== Interaction partners of full-length ATG7(1) expressed in Atg7 knockout mouse embryonic fibroblasts: FLAG pull-down versus empty vector ==

ATG7 is the E1-like enzyme of autophagy that activates ATG12 and the LC3/GABARAP (ATG8) family and hands them to the E2 enzymes ATG10 and ATG3. Mouse embryonic fibroblasts lacking their own Atg7 were engineered to express FLAG-tagged full-length ATG7(1) on doxycycline induction, and the bait was purified on anti-FLAG beads. Co-purifying proteins were compared with anti-FLAG pull-downs from the same knockout cells carrying an empty vector.

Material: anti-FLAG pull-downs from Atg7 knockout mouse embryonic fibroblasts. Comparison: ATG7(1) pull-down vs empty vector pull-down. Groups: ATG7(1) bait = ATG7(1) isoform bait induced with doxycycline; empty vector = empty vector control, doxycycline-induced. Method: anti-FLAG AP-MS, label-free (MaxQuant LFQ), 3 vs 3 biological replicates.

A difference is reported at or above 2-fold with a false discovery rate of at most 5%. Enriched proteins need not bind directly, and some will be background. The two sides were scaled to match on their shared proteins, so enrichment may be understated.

Of 1369 proteins tested, 81 were enriched.

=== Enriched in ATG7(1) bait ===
Gene name	Accession	Protein name	Fold change	Replicates agreeing
Atg3	Q9CPX6	Ubiquitin-like-conjugating enzyme ATG3	1800x	3/3
Atg7	Q9D906	Ubiquitin-like modifier-activating enzyme ATG7	660x	3/3
Cd63	P41731	CD63 antigen	8.4x	3/3
S100a4	P07091	Protein S100-A4	4.8x	3/3
Aldh18a1	Q9Z110	Delta-1-pyrroline-5-carboxylate synthase	4.5x	3/3
Plin2	P43883	Perilipin-2	4.3x	3/3
Ppp2r5c/Ppp2r5e	Q60996	Serine/threonine-protein phosphatase 2A 56 kDa regulatory subunit gamma isoform	4.2x	2/2
Atp5mf	P56135	ATP synthase F(0) complex subunit f, mitochondrial	4x	2/2
Cox4i1	P19783	Cytochrome c oxidase subunit 4 isoform 1, mitochondrial	3.8x	3/3
Gcn1	E9PVA8	Stalled ribosome sensor GCN1	3.6x	3/3
Mybbp1a	Q7TPV4	Myb-binding protein 1A	3.5x	3/3
Lonp1	Q8CGK3	Lon protease homolog, mitochondrial	3x	3/3
Aip	O08915	AH receptor-interacting protein	3x	3/3
Tubb2b	Q9CWF2	Tubulin beta-2B chain	2.9x	3/3
Tmx1	Q8VBT0	Thioredoxin-related transmembrane protein 1	2.9x	3/3
Pttg1ip	Q8R143	Pituitary tumor-transforming gene 1 protein-interacting protein	2.8x	3/3
Atp6v1c1	Q9Z1G3	V-type proton ATPase subunit C 1	2.7x	3/3
Hspa1a/Hspa1b	Q61696	Heat shock 70 kDa protein 1A	2.7x	3/3
Sh3glb1	Q9JK48	Endophilin-B1	2.7x	3/3
Ppp2r1b	Q7TNP2	Serine/threonine-protein phosphatase 2A 65 kDa regulatory subunit A beta isoform	2.6x	3/3
Ndrg1	Q62433	Protein NDRG1	2.6x	3/3
Cops6	O88545	COP9 signalosome complex subunit 6	2.6x	3/3
Dnajc10	Q9DC23	DnaJ homolog subfamily C member 10	2.6x	3/3
Gps1	Q99LD4	COP9 signalosome complex subunit 1	2.5x	3/3
Sfxn1	Q99JR1	Sideroflexin-1	2.5x	3/3
Fmr1/Fxr2/Fxr1	P35922	Fragile X messenger ribonucleoprotein 1	2.5x	2/2
Dnm2	P39054	Dynamin-2	2.5x	3/3
Tmx3	Q8BXZ1	Protein disulfide-isomerase TMX3	2.5x	2/2
Itgb5	O70309	Integrin beta-5	2.5x	3/3
Ccdc22	Q9JIG7	Coiled-coil domain-containing protein 22	2.4x	3/3
Plin3	Q9DBG5	Perilipin-3	2.4x	3/3
Stx12	Q9ER00	Syntaxin-12	2.4x	3/3
Tnpo1	Q8BFY9	Transportin-1	2.4x	3/3
Aldh2	P47738	Aldehyde dehydrogenase, mitochondrial	2.4x	3/3
H2-D1/H2-L	P01899	H-2 class I histocompatibility antigen, D-B alpha chain	2.3x	3/3
Scfd1	Q8BRF7	Sec1 family domain-containing protein 1	2.3x	3/3
Ptpn23	Q6PB44	Tyrosine-protein phosphatase non-receptor type 23	2.3x	3/3
Alg2	Q9DBE8	Alpha-1,3/1,6-mannosyltransferase ALG2	2.3x	3/3
Dynlrb1	P62627	Dynein light chain roadblock-type 1	2.3x	3/3
Snx1	Q9WV80	Sorting nexin-1	2.3x	3/3
Pycr1	Q922W5	Pyrroline-5-carboxylate reductase 1, mitochondrial	2.3x	3/3
Slc3a2	P10852	Amino acid transporter heavy chain SLC3A2	2.3x	3/3
Vat1	Q62465	Synaptic vesicle membrane protein VAT-1 homolog	2.3x	3/3
Aldh3a2	P47740	Aldehyde dehydrogenase family 3 member A2	2.3x	3/3
Tspan31	Q9CQ88	Tetraspanin-31	2.2x	3/3
Dhrs1	Q99L04	Dehydrogenase/reductase SDR family member 1	2.2x	3/3
Cdk5rap3	Q99LM2	CDK5 regulatory subunit-associated protein 3	2.2x	3/3
Cops7a	Q9CZ04	COP9 signalosome complex subunit 7a	2.2x	2/2
Psap	Q61207	Prosaposin	2.2x	3/3
Rfc5	Q9D0F6	Replication factor C subunit 5	2.1x	2/2
Ecpas	Q6PDI5	Proteasome adapter and scaffold protein ECM29	2.1x	3/3
Anxa3	O35639	Annexin A3	2.1x	3/3
Cox5a	P12787	Cytochrome c oxidase subunit 5A, mitochondrial	2.1x	3/3
Rhot2	Q8JZN7	Mitochondrial Rho GTPase 2	2.1x	2/2
Slc25a4	P48962	ADP/ATP translocase 1	2.1x	3/3
Xpo1	Q6P5F9	Exportin-1	2.1x	3/3
Sfpq	Q8VIJ6	Splicing factor, proline- and glutamine-rich	2.1x	3/3
Anxa6	P14824	Annexin A6	2.1x	3/3
Rad50	P70388	DNA repair protein RAD50	2.1x	3/3
Slc25a24	Q8BMD8	Mitochondrial adenyl nucleotide antiporter SLC25A24	2.1x	3/3
Arhgef2	Q60875	Rho guanine nucleotide exchange factor 2	2x	3/3
Scamp3	O35609	Secretory carrier-associated membrane protein 3	2x	3/3
Esyt1	Q3U7R1	Extended synaptotagmin-1	2x	3/3
Egfr	Q01279	Epidermal growth factor receptor	2x	3/3
Rad23b	P54728	UV excision repair protein RAD23 homolog B	2x	3/3
Septin8	Q8CHH9	Septin-8	2x	3/3

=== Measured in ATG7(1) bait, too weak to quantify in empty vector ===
Gene	Protein id	Name	Replicates detected
Gabarapl2	P60521	Gamma-aminobutyric acid receptor-associated protein-like 2	3/3
Gabarap	Q9DCD6	Gamma-aminobutyric acid receptor-associated protein	3/3
Map1lc3b	Q9CQV6	Microtubule-associated protein 1 light chain 3 beta	3/3
Gabarapl1	Q8R3R8	Gamma-aminobutyric acid receptor-associated protein-like 1	3/3
Map1lc3a	Q91VR7	Microtubule-associated protein 1 light chain 3 alpha	3/3
Usp24	B1AY13	Ubiquitin carboxyl-terminal hydrolase 24	3/3
Atg12	Q9CQY1	Ubiquitin-like protein ATG12	3/3
Natd1	Q9DBW3	Protein NATD1	3/3
Atg10	Q8R1P4	Ubiquitin-like-conjugating enzyme ATG10	3/3
Nek7	Q9ES74	Serine/threonine-protein kinase Nek7	3/3
Aspn	Q99MQ4	Asporin	3/3
Nradd	Q8CJ26	Death domain-containing membrane protein NRADD	3/3
Nipbl	Q6KCD5	Nipped-B-like protein	3/3
Fads3	Q9JJE7	Fatty acid desaturase 3	3/3
Enah	Q03173	Protein enabled homolog	3/3

Nearly the whole autophagy conjugation machinery co-purifies with ATG7(1): the E2 enzymes Atg3 and Atg10, Atg12, and the ATG8-family proteins Map1lc3a, Map1lc3b, Gabarap, Gabarapl1 and Gabarapl2. Because the host cells lack endogenous Atg7, ATG7 signal in the controls is close to background, which inflates the fold changes for the bait and its closest partners.